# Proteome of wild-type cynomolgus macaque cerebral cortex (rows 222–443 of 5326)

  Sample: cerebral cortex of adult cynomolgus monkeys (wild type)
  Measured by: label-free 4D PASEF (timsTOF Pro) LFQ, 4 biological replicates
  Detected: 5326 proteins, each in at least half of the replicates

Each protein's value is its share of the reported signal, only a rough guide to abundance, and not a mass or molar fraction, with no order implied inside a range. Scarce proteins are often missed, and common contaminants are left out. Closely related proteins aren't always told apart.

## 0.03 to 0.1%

| Symbol | Protein id | Protein |
| --- | --- | --- |
| A0A2K5V2D5 | A0A2K5V2D5 | Tubulin beta chain |
| A0A2K5VI56 | A0A2K5VI56 | Heterogeneous nuclear ribonucleoprotein A1 like 2 |
| AARS1 | A0A7N9CV55 | Alanine--tRNA ligase |
| ABAT | G7Q0G5 | 4-aminobutyrate aminotransferase, mitochondrial |
| ACAD10 | A0A7N9C882 | Acyl-CoA dehydrogenase family member 10 |
| ACAT1 | A0A2K5VQT4 | Acetyl-CoA acetyltransferase 1 |
| ACOT7 | A0A2K5WX82 | Acyl-CoA thioesterase 7 |
| ACTN2 | A0A2K5VVV0 | Actinin alpha 2 |
| ACTR1A | Q4R6J9 | Alpha-centractin |
| ADD2 | A0A2K5WJN0 | Adducin 2 |
| ADD3 | A0A7N9D4C2 | Adducin 3 |
| AHCY | Q4R596 | Adenosylhomocysteinase |
| AHCYL1 | A0A2K5VMN0 | Adenosylhomocysteinase like 1 |
| AKAP12 | A0A2K5WYD4 | A-kinase anchoring protein 12 |
| AKR1B1 | A0A2K5VVX5 | Aldo-keto reductase family 1 member B |
| AKR1C1 | Q95JH7 | Aldo-keto reductase family 1 member C1 |
| ALB | A0A2K5TS45 | Albumin |
| ALDH1A1 | Q8HYE4 | Aldehyde dehydrogenase 1A1 |
| ANXA5 | Q4R4H7 | Annexin A5 |
| AP2M1 | Q4R706 | AP-2 complex subunit mu |
| ARPC2 | A0A2K5UPF1 | Arp2/3 complex 34 kDa subunit |
| ATL1 | Q60HD2 | Atlastin-1 |
| ATP1B2 | A0A2K5X586 | Sodium/potassium-transporting ATPase subunit beta |
| ATP5PO | A0A7N9IET0 | ATP synthase subunit O, mitochondrial |
| ATP6V1C1 | Q4R5H9 | V-type proton ATPase subunit C 1 |
| ATP6V1E1 | Q4R761 | V-type proton ATPase subunit E 1 |
| ATP6V1H | I7G9L5 | V-type proton ATPase subunit H |
| CACNG3 | Q4R589 | Voltage-dependent calcium channel gamma-3 subunit |
| CADM2 | A0A2K5U0X1 | Cell adhesion molecule 2 |
| CADM3 | A0A2K5UJL5 | Cell adhesion molecule 3 |
| CADPS | A0A2K5WKF8 | Calcium dependent secretion activator |
| CAMKV | A0A2K5USC0 | CaM kinase like vesicle associated |
| CANX | A0A7N9DBR5 | Calnexin |
| CAPZA2 | Q4R5G1 | F-actin-capping protein subunit alpha-2 |
| CAPZB | A0A2K5TMH8 | F-actin-capping protein subunit beta |
| CCT2 | Q4R6F8 | T-complex protein 1 subunit beta |
| CCT3 | Q4R963 | T-complex protein 1 subunit gamma |
| CCT5 | Q4R6V2 | T-complex protein 1 subunit epsilon |
| CCT6A | A0A2K5U1N8 | Chaperonin containing TCP1 subunit 6A |
| CCT7 | A0A2K5X2V4 | T-complex protein 1 subunit eta |
| CCT8 | Q4R5J0 | T-complex protein 1 subunit theta |
| CDC42 | Q4R4R6 | Cell division control protein 42 homolog |
| CNRIP1 | Q9GKT6 | CB1 cannabinoid receptor-interacting protein 1 |
| CNTNAP1 | A0A2K5WS26 | Contactin associated protein 1 |
| CORO1A | Q4R4J2 | Coronin-1A |
| CRYM | G7Q0P0 | Ketimine reductase mu-crystallin |
| CSTB | A0A7N9DA44 | Cystatin B |
| CTNNA2 | A0A2K5WE01 | Catenin alpha 2 |
| CTNNB1 | A0A2K5U5I0 | Catenin beta 1 |
| CYC1 | A0A2K5WMQ0 | Cytochrome c1 |
| CYRIB | A0A2K5VZ07 | CYFIP related Rac1 interactor B |
| DBN1 | A0A2K5W3X4 | Drebrin 1 |
| DIXDC1 | A0A7N9D8G5 | Dihydrolipoamide acetyltransferase component of pyruvate dehydrogenase complex |
| DLD | A0A2K5TZW4 | Dihydrolipoyl dehydrogenase |
| DNAJC6 | A0A7N9CR02 | DnaJ heat shock protein family (Hsp40) member C6 |
| DNM3 | A0A7N9CVS6 | dynamin GTPase |
| DPYSL3 | A0A2K5VTE7 | Dihydropyrimidinase like 3 |
| DPYSL5 | A0A2K5UN44 | Dihydropyrimidinase like 5 |
| DYNC1LI2 | Q4R5P6 | Cytoplasmic dynein 1 light intermediate chain 2 |
| EEF2 | A0A2K5TK27 | Eukaryotic translation elongation factor 2 |
| EGM_00443 | G7NTF0 | EF-hand domain-containing protein |
| EGM_01118 | G7NUH2 | Protein S100 |
| EGM_01265 | A0A2K5TS28 | Astrocytic phosphoprotein PEA-15 |
| EGM_01502 | G7NVF3 | Calcium-transporting ATPase |
| EGM_02747 | G7PFP4 | Septin |
| EGM_02919 | A0A2K5UA78 | Ubiquitin carboxyl-terminal hydrolase |
| EGM_03418 | G7PIV6 | Dynactin subunit 2 |
| EGM_04181 | A0A8J8YCC4 | 10 kDa heat shock protein, mitochondrial |
| EGM_04275 | A0A979HLA0 | LanC-like protein 1 |
| EGM_04499 | A0A2K5WYA3 | Septin |
| EGM_04879 | A0A8J8XBV0 | Protein kinase domain-containing protein |
| EGM_04935 | G7PMI9 | Dynactin subunit 1 |
| EGM_06680 | A0A8J8XWB7 | Ras-related protein Rab-14 |
| EGM_08156 | G7PVD2 | ATP synthase subunit d, mitochondrial |
| EGM_08396 | A0A8J8XX00 | Serine/threonine-protein kinase DCLK1 |
| EGM_08764 | A0A2K5WUH1 | Aquaporin-4 |
| EGM_08993 | G7PY39 | Paralemmin |
| EGM_09053 | A0A2K5WCN5 | Guanine nucleotide-binding protein subunit gamma |
| EGM_09529 | G7PX46 | Cytochrome b-c1 complex subunit Rieske, mitochondrial |
| EGM_09772 | A0A8J8XCE6 | peptidylprolyl isomerase |
| EGM_10294 | A0A2K5X2K3 | Mitochondrial import receptor subunit TOM70 |
| EGM_11087 | G7NXY9 | Serotransferrin |
| EGM_11568 | G7Q0Q6 | Acyl carrier protein |
| EGM_11574 | G7Q0R2 | Protein kinase C beta type |
| EGM_12126 | A0A2K5WTD9 | Protein KNP-I |
| EGM_12850 | G7P2F2 | Tenascin |
| EGM_13128 | G7P237 | Dipeptidyl aminopeptidase-like protein 6 |
| EGM_13248 | G7P4H5 | Adenylyl cyclase-associated protein |
| EGM_13718 | G7P2W7 | Dystonin |
| EGM_14557 | A0A2K5TQN7 | Rap1 GTPase-GDP dissociation stimulator 1 |
| EGM_14887 | G7P750 | Tubulin polymerization-promoting protein |
| EGM_15597 | A0A2K5WQ59 | Cytoplasmic FMR1-interacting protein |
| EGM_15921 | A0A7N9CPE5 | Protein disulfide-isomerase |
| EGM_15977 | G7PBH0 | Rabconnectin-3 |
| EGM_15980 | A0A2K5VSA0 | Neuronal tropomodulin |
| EGM_16033 | G7P8T1 | Talin-2 |
| EGM_16621 | G7PA91 | Guanine nucleotide-binding protein subunit gamma |
| EGM_17498 | G7PC96 | Cytochrome b-c1 complex subunit 7 |
| EGM_18149 | G7PDE9 | Ankyrin-3 |
| EGM_18473 | G7PEI8 | Amidohydrolase-related domain-containing protein |
| EGM_18497 | A0A2K5W0Z6 | Enoyl-CoA hydratase, mitochondrial |
| EGM_18848 | A0A2K5WCE4 | Membrane-organizing extension spike protein |
| EGM_19130 | G7Q3K6 | Septin |
| EGM_19859 | G8F3A6 | Glutathione S-transferase |
| EGM_20036 | I7GLB2 | Transforming protein RhoA |
| EGM_20768 | G8F574 | Brain enriched myelin associated protein 1 |
| EGM_20978 | A0A2K5W7C3 | Transaldolase |
| EHD3 | A0A2K5V6F2 | EH domain containing 3 |
| EIF4A2 | Q4R4Y9 | Eukaryotic initiation factor 4A-II |
| ENPP6 | A0A7N9C8T8 | Ectonucleotide pyrophosphatase/phosphodiesterase 6 |
| ERC2 | A0A7N9DFI2 | ELKS/RAB6-interacting/CAST family member 2 |
| EXOC7 | A0A2K5UAR9 | Exocyst complex component 7 |
| FH | Q60HF9 | Fumarate hydratase, mitochondrial |
| FHL1 | G7Q1S8 | Four and a half LIM domains 1 |
| G7NXA6 | G7NXA6 | NADH dehydrogenase [ubiquinone] iron-sulfur protein 2, mitochondrial |
| G7NZC8 | G7NZC8 | Elongation factor 1-alpha |
| G7PHL4 | G7PHL4 | Kinesin motor domain-containing protein |
| G7PJP1 | G7PJP1 | Prohibitin |
| G7PN52 | G7PN52 | ACB domain-containing protein |
| GANAB | Q4R4N7 | Neutral alpha-glucosidase AB |
| GDPD4 | A0A7N9D5F7 | non-specific serine/threonine protein kinase |
| GJA1 | Q4R4S7 | Gap junction alpha-1 protein |
| GLO1 | Q4R5F2 | Lactoylglutathione lyase |
| GNAI1 | A0A2K5U8P3 | G protein subunit alpha i1 |
| GNAS | A0A2K5VHD0 | Guanine nucleotide-binding protein G(s) subunit alpha |
| GPM6B | G7Q290 | Glycoprotein M6B |
| GSN | A0A2K5WSB8 | Gelsolin |
| GSTM5 | A0A2K5WQF2 | Glutathione S-transferase |
| GSTP1 | A0A023JCR5 | Glutathione S-transferase |
| H1-2 | G7P2L7 | H1.2 linker histone, cluster member |
| H2AJ | Q4R3X5 | Histone H2A.J |
| HINT1 | A0A2K5TM01 | Histidine triad nucleotide binding protein 1 |
| HMGB1 | Q4R844 | High mobility group protein B1 |
| HNRNPK | A0A2K5TNW0 | Heterogeneous nuclear ribonucleoprotein K |
| HNRNPU | A0A2K5TPR0 | Heterogeneous nuclear ribonucleoprotein U |
| HPRT1 | Q6LDD9 | Hypoxanthine-guanine phosphoribosyltransferase |
| HSP90B1 | Q4R520 | Endoplasmin |
| I7G5A5 | I7G5A5 | Macaca fascicularis brain cDNA clone: QflA-17132, similar to human guanine nucleotide binding protein (G protein), betapolypeptide 2 (GNB2), mRNA, RefSeq: NM_005273.2 |
| I7GBW0 | I7GBW0 | Macaca fascicularis brain cDNA clone: QflA-17613, similar to human microtubule-associated protein 6 (MAP6), mRNA, RefSeq: XM_166256.7 |
| I7GIP6 | I7GIP6 | Heat shock protein beta-1 |
| IDH3A | Q28480 | Isocitrate dehydrogenase [NAD] subunit alpha, mitochondrial |
| KIF5C | A0A2K5WNY7 | Kinesin-like protein |
| KPNB1 | A0A2K5UPD5 | Karyopherin subunit beta 1 |
| L1CAM | A0A2K5UR74 | L1 cell adhesion molecule |
| LAP3 | A0A2K5X7V5 | Cytosol aminopeptidase |
| LMNA | G7NV78 | Lamin A/C |
| LRPPRC | A0A2K5WXA7 | Leucine rich pentatricopeptide repeat containing |
| LSAMP | A0A2K5WIC4 | Limbic system associated membrane protein |
| MACF1 | A0A2K5TPB8 | Microtubule actin crosslinking factor 1 |
| MAOB | A0A2K5TQG7 | Amine oxidase |
| MAP2K1 | A0A2K5TK68 | Mitogen-activated protein kinase kinase 1 |
| MAP6 | A0A7N9D8F3 | Microtubule associated protein 6 |
| MAPRE3 | A0A7N9D4N6 | Microtubule associated protein RP/EB family member 3 |
| MATR3 | A0A2K5UAR0 | Matrin 3 |
| MGST3 | I7G8K8 | Macaca fascicularis brain cDNA clone: QmoA-11786, similar to human microsomal glutathione S-transferase 3 (MGST3), mRNA, RefSeq: NM_004528.2 |
| NAPG | A0A2K5WRC9 | NSF attachment protein gamma |
| NCAM2 | A0A2K5WUM2 | Neural cell adhesion molecule 2 |
| NCAN | A0A2K5VGK7 | Neurocan |
| NCDN | A0A2K5WEC8 | Neurochondrin |
| NCKAP1 | A0A7N9CJ37 | NCK associated protein 1 |
| NDUFA9 | A0A7N9CJG9 | NADH:ubiquinone oxidoreductase subunit A9 |
| NDUFB10 | A0A2K5X7S3 | NADH dehydrogenase [ubiquinone] 1 beta subcomplex subunit 10 |
| NDUFS3 | G7PQ90 | NADH dehydrogenase [ubiquinone] iron-sulfur protein 3, mitochondrial |
| NNT | A0A2K5WQE6 | proton-translocating NAD(P)(+) transhydrogenase |
| NRCAM | A0A2K5VLZ3 | Neuronal cell adhesion molecule |
| NRGN | A0A2K5VVK9 | Neurogranin |
| OGDH | Q60HE2 | 2-oxoglutarate dehydrogenase complex component E1 |
| OTUB1 | A0A2K5U6T3 | Ubiquitin thioesterase |
| OXCT1 | G7P7F3 | Succinyl-CoA:3-ketoacid-coenzyme A transferase |
| PADI2 | G7NUR0 | Protein-arginine deiminase |
| PAFAH1B1 | Q8HXX0 | Platelet-activating factor acetylhydrolase IB subunit alpha |
| PCLO | A0A2K5TT71 | Piccolo presynaptic cytomatrix protein |
| PDCD6IP | A0A2K5VJ89 | Programmed cell death 6 interacting protein |
| PDHB | A0A2K5V5R3 | Pyruvate dehydrogenase E1 component subunit beta |
| PFKL | A0A7N9CUG5 | ATP-dependent 6-phosphofructokinase |
| PFN2 | Q4R4P8 | Profilin-2 |
| PGM1 | Q4R5E4 | Phosphoglucomutase-1 |
| PIN1 | Q4R383 | Peptidyl-prolyl cis-trans isomerase NIMA-interacting 1 |
| PPA1 | Q4R543 | Inorganic pyrophosphatase |
| PPFIA4 | A0A2K5U547 | PTPRF interacting protein alpha 4 |
| PPP1CA | A0A2K5TWA0 | Serine/threonine-protein phosphatase |
| PRDX1 | A0A2K5UML5 | Peroxiredoxin 1 |
| PRDX2 | Q2PFZ3 | Peroxiredoxin-2 |
| PRDX3 | A0A7N9DFW4 | Peroxiredoxin 3 |
| PRKAR2B | A0A2K5WX89 | Protein kinase cAMP-dependent type II regulatory subunit beta |
| PRKCD | G7NZU6 | Protein kinase C delta type |
| PRKCG | Q4R4U2 | Protein kinase C gamma type |
| PRNP | P67992 | Major prion protein |
| PSD3 | A0A7N9DAC0 | Pleckstrin and Sec7 domain containing 3 |
| Q4R4H6 | Q4R4H6 | Brain cDNA, clone: QflA-11253, similar to human actin, gamma 1 (ACTG1) |
| Q4R5N5 | Q4R5N5 | Serine/threonine-protein phosphatase |
| Q5ISP1 | Q5ISP1 | Rabphilin 3A |
| RAB1A | A0A7N9IGE7 | RAB1A, member RAS oncogene family |
| RAB2A | Q4R4X6 | Ras-related protein Rab-2A |
| RAB3A | Q4R4R9 | Ras-related protein Rab-3A |
| RAB6B | A0A7N9D3U0 | RAB6B, member RAS oncogene family |
| RAC1 | I7GEN1 | small monomeric GTPase |
| RALA | G8F2X3 | RAS like proto-oncogene A |
| RUFY3 | A0A7N9CBI4 | RUN and FYVE domain containing 3 |
| SEPTIN4 | Q4R4X5 | Septin-4 |
| SLC12A5 | A0A2K5U2D8 | Solute carrier family 12 member 5 |
| SLC25A11 | A0A2K5WNM7 | Solute carrier family 25 member 11 |
| SLC25A12 | A0A2K5W4N6 | Solute carrier family 25 member 12 |
| SLC25A3 | I7G9S2 | Solute carrier family 25 member 3 |
| SLC3A2 | A0A2K5V118 | Solute carrier family 3 member 2 |
| SLC8A2 | A0A2K5TRZ4 | Solute carrier family 8 member A2 |
| SNCB | A0A2K5TQK0 | Beta-synuclein |
| SOD2 | Q8HXP3 | Superoxide dismutase [Mn], mitochondrial |
| SRCIN1 | A0A2K5UYT1 | SRC kinase signaling inhibitor 1 |
| SUCLG1 | A0A2K5VEK8 | Succinate--CoA ligase |
| SYNGAP1 | A0A2K5U340 | Synaptic Ras GTPase activating protein 1 |
| SYNJ1 | A0A2K5UJA0 | phosphoinositide 5-phosphatase |
| SYP | A0A7N9IAK7 | Synaptophysin |
| TCP1 | Q4R5G2 | T-complex protein 1 subunit alpha |
| TRIM2 | A0A2K5V610 | Tripartite motif-containing protein 5 |
| TUBB | A0A7N9IEB0 | Tubulin beta chain |
| UBE2D1 | G7PDF6 | Ubiquitin conjugating enzyme E2 D1 |
| VAPA | A0A2K5VVK3 | Vesicle-associated membrane protein-associated protein A |
| VDAC3 | A0A2K5VXB1 | Voltage dependent anion channel 3 |
| VPS35 | A0A2K5WXX7 | Vacuolar protein sorting-associated protein 35 |
| WDR47 | G7NV48 | WD repeat domain 47 |
| WDR7 | A0A2K5V944 | WD repeat domain 7 |